Gallus gallus SNRPGP15, Small nuclear ribonucleoprotein G

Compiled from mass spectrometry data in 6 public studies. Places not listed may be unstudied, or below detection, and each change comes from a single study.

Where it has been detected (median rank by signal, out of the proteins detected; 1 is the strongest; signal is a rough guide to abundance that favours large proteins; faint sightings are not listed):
- chondrogenic micromass culture: #580 of 5900 (1 study)
- DT40 cells: #750 of 4100 (1 study)
- midbrain: #940 of 5800 (1 study)
- brain: #1000 of 6300 (1 study)
- liver: #1500 of 5300 (1 study)
- bursa of Fabricius (Gallus gallus with Reticuloendotheliosis virus): #3500 of 5600 (1 study)

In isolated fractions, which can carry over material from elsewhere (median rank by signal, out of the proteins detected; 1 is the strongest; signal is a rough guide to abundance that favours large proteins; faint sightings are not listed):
- DT40 cells, chromatin: #370 of 4200 (1 study)